## Sus scrofa Optineurin (OPTN) [Q7YS99]

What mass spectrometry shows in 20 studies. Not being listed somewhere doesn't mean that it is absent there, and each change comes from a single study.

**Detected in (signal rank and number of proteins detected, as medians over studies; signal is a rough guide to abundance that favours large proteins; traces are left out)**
• granulosa cells: rank 600 of 4300 (1 study)
• left ventricle: rank 760 of 5000 (1 study)
• muscle satellite cells: rank 560 of 2700 (1 study)
• right ventricle: rank 980 of 5000 (1 study)
• right atrium: rank 1200 of 5200 (1 study)
• left atrium: rank 1300 of 5200 (1 study)
• endometrium: rank 1300 of 5100 (1 study)
• anterior pituitary cells: rank 1600 of 6400 (1 study)
• heart left ventricle: rank 1300 of 3500 (1 study)
• fermented sausage (Sus scrofa with Lactococcus lactis): rank 1000 of 1900 (1 study)
• adenohypophysis: rank 1200 of 2600 (1 study)
• cerebral cortex: rank 1900 of 4600 (1 study)
• pancreatic ductal organoids: rank 2600 of 8300 (1 study)
• caudate nucleus: rank 2100 of 5100 (1 study)
• WSL cells: rank 1900 of 3300 (2 studies, 1500 to 2200)
• liver: rank 2500 of 5600 (1 study)
• skeletal muscle: rank 2100 of 3000 (1 study)
• lung lower lobe: rank 2200 of 3200 (1 study)
• pancreas: rank 3600 of 6500 (2 studies, 3000 to 4300)
• lung: rank 3200 of 4600 (1 study)
• lung: rank 4000 of 6100 (1 study)

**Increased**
• longissimus dorsi muscle of large-body Lijiang pigs; 6 months vs 0 months old, large-body Lijiang pigs: 6.8-fold (n=3)
• longissimus dorsi muscle of small-body Lijiang pigs; 6 months vs 0 months old, small-body Lijiang pigs: 2.6-fold (n=3)

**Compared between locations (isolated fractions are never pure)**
• heart tissue biopsies of pigs; left atrium vs left ventricle: 2.2-fold lower (n=3)